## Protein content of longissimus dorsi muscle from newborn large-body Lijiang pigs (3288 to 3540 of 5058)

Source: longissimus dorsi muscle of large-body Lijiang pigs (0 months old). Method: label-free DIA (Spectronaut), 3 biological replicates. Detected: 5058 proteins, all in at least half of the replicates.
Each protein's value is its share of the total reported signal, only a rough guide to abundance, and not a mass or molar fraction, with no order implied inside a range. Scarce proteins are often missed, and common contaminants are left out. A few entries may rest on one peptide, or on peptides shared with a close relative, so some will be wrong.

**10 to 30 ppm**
ATP binding cassette subfamily F member 2 (ABCF2) [ENSSSCP00000041487.1]; actin binding Rho activating protein (ABRA) [ENSSSCP00000034829.1]; abraxas 2, BRISC complex subunit (ABRAXAS2) [ENSSSCP00000011447.3]; Angiotensin-converting enzyme (ACE) [F1RRW5]; Disintegrin and metalloproteinase domain-containing protein 10 (ADAM10) [O77633]; ADAMTS like 4 (ADAMTSL4) [ENSSSCP00000045620.2]; adenylosuccinate synthase 2 (ADSS2) [ENSSSCP00000053555.2]; A-kinase anchoring protein 6 (AKAP6) [ENSSSCP00000057102.1]; amidohydrolase domain containing 2 (AMDHD2) [ENSSSCP00000037010.2]; ankyrin repeat and KH domain containing 1 (ANKHD1) [ENSSSCP00000015281.5]; Rho GTPase activating protein 10 (ARHGAP10) [ENSSSCP00000009633.4]; Rho GTPase activating protein 35 (ARHGAP35) [ENSSSCP00000003363.3]; asparagine synthetase (glutamine-hydrolyzing) (ASNS) [ENSSSCP00000016267.4]; arginyltransferase 1 (ATE1) [ENSSSCP00000058383.1]; autophagy related 4B cysteine peptidase (ATG4B) [ENSSSCP00000032525.3]; atlastin GTPase 3 (ATL3) [ENSSSCP00000013882.4]; ATPase H+ transporting accessory protein 1 (ATP6AP1) [ENSSSCP00000038892.1]; ATPase H+ transporting V0 subunit a1 (ATP6V0A1) [ENSSSCP00000018436.3]; ATPase H+ transporting V0 subunit d1 (ATP6V0D1) [ENSSSCP00000062757.1]; ATP synthase mitochondrial F1 complex assembly factor 1 (ATPAF1) [ENSSSCP00000065776.1]; ataxin 3 (ATXN3) [ENSSSCP00000002647.4]; branched chain keto acid dehydrogenase kinase (BCKDK) [ENSSSCP00000008291.4]; BCS1 homolog, ubiquinol-cytochrome c reductase complex chaperone (BCS1L) [ENSSSCP00000049876.1]; biotinidase (BTD) [ENSSSCP00000034935.2].
chromosome 10 open reading frame 71 (C10orf71) [ENSSSCP00000080998.1]; chromosome 5 C12orf57 homolog (C12orf57) [ENSSSCP00000037240.1]; complement C7 (C7) [ENSSSCP00000017865.4]; complement C8 gamma chain (C8G) [ENSSSCP00000042850.2]; chromosome 4 C8orf82 homolog (C8orf82) [ENSSSCP00000006303.1]; calcium binding and coiled-coil domain 1 (CALCOCO1) [ENSSSCP00000027143.3]; calpain 6 (CAPN6) [ENSSSCP00000013384.4]; coactivator associated arginine methyltransferase 1 (CARM1) [ENSSSCP00000014487.3]; CASK interacting protein 2 (CASKIN2) [ENSSSCP00000054050.1]; caspase 7 (CASP7) [ENSSSCP00000032262.3]; coiled-coil and C2 domain containing 1B (CC2D1B) [ENSSSCP00000023492.4]; coiled-coil domain containing 50 (CCDC50) [ENSSSCP00000035435.1]; cell division cycle 123 (CDC123) [ENSSSCP00000011851.2]; cyclin dependent kinase inhibitor 1B (CDKN1B) [ENSSSCP00000045015.1]; CDKN2A interacting protein (CDKN2AIP) [ENSSSCP00000016719.3]; complement factor I (CFI) [ENSSSCP00000046137.1]; coiled-coil-helix-coiled-coil-helix domain containing 5 (CHCHD5) [ENSSSCP00000008642.3]; chromatin target of PRMT1 (CHTOP) [ENSSSCP00000021462.4]; cytosolic iron-sulfur assembly component 1 (CIAO1) [ENSSSCP00000008681.3]; cartilage intermediate layer protein (CILP) [ENSSSCP00000005303.3]; CDGSH iron sulfur domain 3 (CISD3) [ENSSSCP00000027759.4]; chloride channel CLIC like 1 (CLCC1) [ENSSSCP00000007296.4]; C-type lectin domain containing 14A (CLEC14A) [ENSSSCP00000021680.1]; cap methyltransferase 1 (CMTR1) [ENSSSCP00000001713.4].
CCR4-NOT transcription complex subunit 2 (CNOT2) [ENSSSCP00000033319.2]; CCR4-NOT transcription complex subunit 7 (CNOT7) [ENSSSCP00000007441.4]; canopy FGF signaling regulator 4 (CNPY4) [ENSSSCP00000058411.1]; collagen type V alpha 3 chain (COL5A3) [ENSSSCP00000014530.4]; COP9 signalosome subunit 7B (COPS7B) [ENSSSCP00000031453.2]; coronin 7 (CORO7) [ENSSSCP00000066923.1]; carboxypeptidase B2 (CPB2) [ENSSSCP00000010046.3]; cleavage and polyadenylation specific factor 2 (CPSF2) [ENSSSCP00000002648.5]; cleavage and polyadenylation specific factor 7 (CPSF7) [ENSSSCP00000034831.3]; CASP2 and RIPK1 domain containing adaptor with death domain (CRADD) [ENSSSCP00000000974.3]; cytokine receptor like factor 3 (CRLF3) [ENSSSCP00000018798.4]; cartilage associated protein (CRTAP) [ENSSSCP00000075055.1]; CREB regulated transcription coactivator 1 (CRTC1) [ENSSSCP00000014795.4]; crystallin zeta like 1 (CRYZL1) [ENSSSCP00000024135.3]; cysteine sulfinic acid decarboxylase (CSAD) [ENSSSCP00000000274.4]; C-terminal Src kinase (CSK) [ENSSSCP00000002078.4]; cathepsin Z (CTSZ) [ENSSSCP00000008030.1]; cytochrome b5 type B (CYB5B) [ENSSSCP00000002974.3]; DDB1 and CUL4 associated factor 1 (DCAF1) [ENSSSCP00000012171.4]; doublecortin like kinase 1 (DCLK1) [ENSSSCP00000032510.1]; dynactin subunit 4 (DCTN4) [ENSSSCP00000024337.3]; DEAD-box helicase 47 (DDX47) [ENSSSCP00000039723.2]; dihydroorotate dehydrogenase (quinone) (DHODH) [ENSSSCP00000002964.3]; DnaJ heat shock protein family (Hsp40) member B11 (DNAJB11) [ENSSSCP00000012569.2].
D-aminoacyl-tRNA deacylase 1 (DTD1) [ENSSSCP00000007561.2]; dual specificity phosphatase 23 (DUSP23) [ENSSSCP00000033896.1]; dynein light chain LC8-type 2 (DYNLL2) [ENSSSCP00000020319.1]; EEF1A lysine methyltransferase 1 (EEF1AKMT1) [ENSSSCP00000054701.1]; eukaryotic elongation factor 2 kinase (EEF2K) [ENSSSCP00000035506.3]; EF-hand domain family member D1 (EFHD1) [ENSSSCP00000017258.3]; eukaryotic translation initiation factor 2B subunit beta (EIF2B2) [ENSSSCP00000002576.4]; ENSSSCP00000003631.3; ENSSSCP00000010435.4; ENSSSCP00000010737.2; ENSSSCP00000011802.4; ENSSSCP00000012908.6; ENSSSCP00000015648.2; ENSSSCP00000018662.4; TOX high mobility group box family member 4 (ENSSSCP00000021177.1); spindlin 1 (ENSSSCP00000032404.3); ENSSSCP00000061845.1; ENSSSCP00000066319.2; ENSSSCP00000074895.1; erythrocyte membrane protein band 4.2 (EPB42) [ENSSSCP00000005080.3]; exosome component 6 (EXOSC6) [ENSSSCP00000002934.3]; exosome component 9 (EXOSC9) [ENSSSCP00000009705.4]; coagulation factor IX (F9) [ENSSSCP00000013514.3]; family with sequence similarity 98 member A (FAM98A) [ENSSSCP00000009072.2].
FGFR1 onco partner 2 (FGFR1OP2) [ENSSSCP00000000584.4]; fibrinogen like 2 (FGL2) [ENSSSCP00000016340.3]; farnesyltransferase, CAAX box, beta (FNTB) [ENSSSCP00000002475.3]; focadhesin (FOCAD) [ENSSSCP00000041592.1]; GRB2 associated binding protein 1 (GAB1) [ENSSSCP00000029177.3]; phosphoribosylglycinamide formyltransferase, phosphoribosylglycinamide synthetase, phosphoribosylaminoimidazole synthetase (GART) [ENSSSCP00000025862.4]; gem nuclear organelle associated protein 5 (GEMIN5) [ENSSSCP00000036144.2]; geranylgeranyl diphosphate synthase 1 (GGPS1) [ENSSSCP00000046619.1]; golgi glycoprotein 1 (GLG1) [ENSSSCP00000026044.4]; glomulin, FKBP associated protein (GLMN) [ENSSSCP00000007360.5]; GDP-mannose pyrophosphorylase A (GMPPA) [ENSSSCP00000027841.3]; G protein nucleolar 3 (GNL3) [ENSSSCP00000012201.2]; glyceronephosphate O-acyltransferase (GNPAT) [ENSSSCP00000052529.1]; glycerol-3-phosphate acyltransferase 3 (GPAT3) [ENSSSCP00000056667.2]; ral transcription factor IIB (GTF2B) [ENSSSCP00000007384.5]; ral transcription factor IIi (GTF2I) [ENSSSCP00000008247.3]; H2A.W histone (H2AC25) [ENSSSCP00000062549.1]; HDGF like 2 (HDGFL2) [ENSSSCP00000014360.3]; hydroxymethylbilane synthase (HMBS) [ENSSSCP00000016031.3]; heat shock protein family H (Hsp110) member 1 (HSPH1) [ENSSSCP00000009963.2]; inositol polyphosphate-1-phosphatase (INPP1) [ENSSSCP00000017004.2]; immunoglobulin superfamily containing leucine rich repeat (ISLR) [ENSSSCP00000002089.4]; integrin subunit alpha 1 (ITGA1) [ENSSSCP00000066771.1]; intersectin 1 (ITSN1) [ENSSSCP00000038885.3].
KDEL endoplasmic reticulum protein retention receptor 2 (KDELR2) [ENSSSCP00000037780.1]; LIM zinc finger domain containing 2 (LIMS2) [ENSSSCP00000031539.1]; LSM14A mRNA processing body assembly factor (LSM14A) [ENSSSCP00000055827.1]; LSM4 homolog, U6 small nuclear RNA and mRNA degradation associated (LSM4) [ENSSSCP00000044606.2]; lactotransferrin (LTF) [ENSSSCP00000026769.1]; matrix AAA peptidase interacting protein 1 (MAIP1) [ENSSSCP00000036740.1]; monoamine oxidase B (MAOB) [ENSSSCP00000022462.4]; MAP7 domain containing 1 (MAP7D1) [ENSSSCP00000003942.5]; membrane bound O-acyltransferase domain containing 7 (MBOAT7) [ENSSSCP00000003543.3]; mediator of cell motility 1 (MEMO1) [ENSSSCP00000009081.2]; mitochondrial intermediate peptidase (MIPEP) [ENSSSCP00000055204.1]; molybdenum cofactor synthesis 2 (MOCS2) [ENSSSCP00000017896.3]; monoacylglycerol O-acyltransferase 1 (MOGAT1) [ENSSSCP00000078224.1]; mannosyl-oligosaccharide glucosidase (MOGS) [ENSSSCP00000008829.2]; mitochondrial ribosomal protein L11 (MRPL11) [ENSSSCP00000067716.2]; mitochondrial ribosomal protein L22 (MRPL22) [ENSSSCP00000018080.3]; mitochondrial ribosomal protein L28 (MRPL28) [ENSSSCP00000008524.5]; mitochondrial ribosomal protein S10 (MRPS10) [ENSSSCP00000001776.4]; mitochondrial ribosomal protein S11 (MRPS11) [ENSSSCP00000031627.1]; mitochondrial ribosomal protein S18A (MRPS18A) [ENSSSCP00000064362.1]; mitochondrial ribosomal protein S2 (MRPS2) [ENSSSCP00000006173.2]; mitochondrial ribosomal protein S30 (MRPS30) [ENSSSCP00000072142.1]; mitochondrial fission regulator 1 like (MTFR1L) [ENSSSCP00000003856.4]; myotubularin related protein 9 (MTMR9) [ENSSSCP00000033944.2].
MYC target 1 (MYCT1) [ENSSSCP00000046641.2]; myosin light chain 10 (MYL10) [ENSSSCP00000008202.4]; NudC domain containing 1 (NUDCD1) [ENSSSCP00000020151.2]; nudix hydrolase 18 (NUDT18) [ENSSSCP00000010262.3]; nuclear RNA export factor 1 (NXF1) [ENSSSCP00000025799.2]; odr-4 GPCR localization factor homolog (ODR4) [ENSSSCP00000016516.3]; ORAI calcium release-activated calcium modulator 1 (ORAI1) [ENSSSCP00000057145.3]; oxysterol binding protein like 1A (OSBPL1A) [ENSSSCP00000004019.3]; oxysterol binding protein like 9 (OSBPL9) [ENSSSCP00000022539.2]; OXA1L mitochondrial inner membrane protein (OXA1L) [ENSSSCP00000002233.5]; prolyl 4-hydroxylase subunit alpha 2 (P4HA2) [ENSSSCP00000044447.2]; phosphofurin acidic cluster sorting protein 1 (PACS1) [ENSSSCP00000057649.1]; PAF1 homolog, Paf1/RNA polymerase II complex component (PAF1) [ENSSSCP00000030019.2]; platelet derived growth factor receptor beta (PDGFRB) [ENSSSCP00000015373.4]; protein geranylgeranyltransferase type I subunit beta (PGGT1B) [ENSSSCP00000015121.4]; phosphatidylinositol-4,5-bisphosphate 3-kinase catalytic subunit alpha (PIK3CA) [ENSSSCP00000052984.1]; phospholipase B domain containing 2 (PLBD2) [ENSSSCP00000010537.4]; phospholipase C like 2 (PLCL2) [ENSSSCP00000052753.1]; plexin B2 (PLXNB2) [ENSSSCP00000077148.1]; pogo transposable element derived with ZNF domain (POGZ) [ENSSSCP00000007061.4]; RNA polymerase II subunit A (POLR2A) [ENSSSCP00000024326.4]; RNA polymerase II, I and III subunit E (POLR2E) [ENSSSCP00000027080.1]; protein phosphatase 1 regulatory inhibitor subunit 14A (PPP1R14A) [ENSSSCP00000078517.1]; protein phosphatase 6 regulatory subunit 3 (PPP6R3) [ENSSSCP00000013699.4].
protein kinase cAMP-activated catalytic subunit beta (PRKACB) [ENSSSCP00000033115.3]; protein kinase D1 (PRKD1) [ENSSSCP00000054743.1]; pre-mRNA processing factor 40 homolog A (PRPF40A) [ENSSSCP00000016816.4]; phosphoribosyl pyrophosphate synthetase 2 (PRPS2) [ENSSSCP00000063578.2]; protein tyrosine phosphatase 4A2 (PTP4A2) [ENSSSCP00000046443.2]; protein tyrosine phosphatase non-receptor type 23 (PTPN23) [ENSSSCP00000042659.2]; protein tyrosine phosphatase receptor type M (PTPRM) [ENSSSCP00000032689.3]; glycogen phosphorylase B (PYGB) [ENSSSCP00000013849.4]; queuine tRNA-ribosyltransferase catalytic subunit 1 (QTRT1) [ENSSSCP00000014491.1]; RAB2B, member RAS onco family (RAB2B) [ENSSSCP00000024266.1]; rabaptin, RAB GTPase binding effector protein 2 (RABEP2) [ENSSSCP00000008335.4]; RAB guanine nucleotide exchange factor 1 (RABGEF1) [ENSSSCP00000008261.3]; Raf-1 proto-onco, serine/threonine kinase (RAF1) [ENSSSCP00000021146.2]; RAP2A, member of RAS onco family (RAP2A) [ENSSSCP00000035215.1]; Rap guanine nucleotide exchange factor 2 (RAPGEF2) [ENSSSCP00000032341.2]; retinoic acid receptor responder 2 (RARRES2) [ENSSSCP00000039508.1]; RB binding protein 9, serine hydrolase (RBBP9) [ENSSSCP00000024117.1]; ribokinase (RBKS) [ENSSSCP00000039748.1]; RNA binding motif protein 10 (RBM10) [ENSSSCP00000013059.4]; RNA binding motif protein 15 (RBM15) [ENSSSCP00000007261.4]; retinol dehydrogenase 14 (RDH14) [ENSSSCP00000009178.2]; resistin (RETN) [ENSSSCP00000029297.1]; retinol saturase (RETSAT) [ENSSSCP00000008794.2]; regulator of cell cycle (RGCC) [ENSSSCP00000010073.3].
ras homolog family member T1 (RHOT1) [ENSSSCP00000018790.3]; Rab interacting lysosomal protein (RILP) [ENSSSCP00000066211.1]; RAB7A interacting MON1-CCZ1 complex subunit 1 (RIMOC1) [ENSSSCP00000038658.1]; RP2 activator of ARL3 GTPase (RP2) [ENSSSCP00000020213.2]; ribonucleotide reductase catalytic subunit M1 (RRM1) [ENSSSCP00000015710.5]; RWD domain containing 4 (RWDD4) [ENSSSCP00000016716.4]; ryanodine receptor 3 (RYR3) [ENSSSCP00000046204.3]; spliceosome associated factor 1, recruiter of U4/U6.U5 tri-snRNP (SART1) [ENSSSCP00000013783.2]; sec1 family domain containing 2 (SCFD2) [ENSSSCP00000025078.3]; stromal cell derived factor 2 (SDF2) [ENSSSCP00000018831.2]; SEC24 homolog B, COPII coat complex component (SEC24B) [ENSSSCP00000009748.3]; centrosomal protein 192 (SEH1L) [ENSSSCP00000026572.4]; selenoprotein O (SELENOO) [ENSSSCP00000001041.5]; sideroflexin 4 (SFXN4) [ENSSSCP00000032114.1]; small ArfGAP 1 (SMAP1) [ENSSSCP00000004618.3]; small nuclear ribonucleoprotein U5 subunit 40 (SNRNP40) [ENSSSCP00000003900.4]; small nuclear ribonucleoprotein polypeptide F (SNRPF) [ENSSSCP00000000958.2]; sorting nexin 17 (SNX17) [ENSSSCP00000019241.3]; sorbitol dehydrogenase (SORD) [ENSSSCP00000047058.2]; signal recognition particle 68 (SRP68) [ENSSSCP00000018214.4]; signal recognition particle 72 (SRP72) [ENSSSCP00000009492.3]; serine/threonine kinase 38 like (STK38L) [ENSSSCP00000025533.4]; syntaxin binding protein 1 (STXBP1) [ENSSSCP00000006018.4]; SPT4 homolog, DSIF elongation factor subunit (SUPT4H1) [ENSSSCP00000037058.3].
SPT5 homolog, DSIF elongation factor subunit (SUPT5H) [ENSSSCP00000069273.2]; small VCP interacting protein (SVIP) [ENSSSCP00000077884.1]; TGF-beta activated kinase 1 (MAP3K7) binding protein 1 (TAB1) [ENSSSCP00000000091.3]; Tax1 binding protein 3 (TAX1BP3) [ENSSSCP00000018925.2]; TBC1 domain family member 10B (TBC1D10B) [ENSSSCP00000008327.4]; TBC1 domain family member 23 (TBC1D23) [ENSSSCP00000026053.3]; TBL1X/Y related 1 (TBL1XR1) [ENSSSCP00000044748.3]; treacle ribosome biosis factor 1 (TCOF1) [ENSSSCP00000015382.3]; thrombomodulin (THBD) [ENSSSCP00000076795.1]; threonine synthase like 1 (THNSL1) [ENSSSCP00000011807.3]; transmembrane 9 superfamily member 2 (TM9SF2) [ENSSSCP00000060290.1]; transmembrane 9 superfamily member 4 (TM9SF4) [ENSSSCP00000059036.1]; transmembrane protein 143 (TMEM143) [ENSSSCP00000027765.3]; transmembrane protein 205 (TMEM205) [ENSSSCP00000014476.2]; transmembrane protein 223 (TMEM223) [ENSSSCP00000032774.1]; troponin T2, cardiac type (TNNT2) [ENSSSCP00000026957.3]; tensin 2 (TNS2) [ENSSSCP00000000269.3]; thiopurine S-methyltransferase (TPMT) [ENSSSCP00000001143.3]; trafficking protein particle complex subunit 2L (TRAPPC2L) [ENSSSCP00000002857.3]; trafficking protein particle complex subunit 9 (TRAPPC9) [ENSSSCP00000006343.5]; thyroid hormone receptor interactor 12 (TRIP12) [ENSSSCP00000047027.2]; tumor suppressing subtransferable candidate 4 (TSSC4) [ENSSSCP00000040248.3]; thioredoxin domain containing 9 (TXNDC9) [ENSSSCP00000008734.2]; ubiquitin conjugating enzyme E2 A (UBE2A) [ENSSSCP00000068375.2].
ubiquitin conjugating enzyme E2 R2 (UBE2R2) [ENSSSCP00000050201.1]; ubiquitination factor E4A (UBE4A) [ENSSSCP00000063165.2]; upstream binding transcription factor (UBTF) [ENSSSCP00000018395.4]; UFM1 specific peptidase 1 (inactive) (UFSP1) [ENSSSCP00000069394.1]; UFM1 specific peptidase 2 (UFSP2) [ENSSSCP00000016735.3]; uracil phosphoribosyltransferase homolog (UPRT) [ENSSSCP00000013221.2]; ubiquinol-cytochrome c reductase complex assembly factor 2 (UQCC2) [ENSSSCP00000021674.2]; vasorin (VASN) [ENSSSCP00000026980.1]; vacuolar protein sorting 45 homolog (VPS45) [ENSSSCP00000007103.3]; WD repeat domain 12 (WDR12) [ENSSSCP00000017075.2]; WD repeat domain 36 (WDR36) [ENSSSCP00000015104.3]; Yip1 interacting factor homolog A, membrane trafficking protein (YIF1A) [ENSSSCP00000013772.3]; zinc finger CCCH-type containing 7B (ZC3H7B) [ENSSSCP00000040533.1].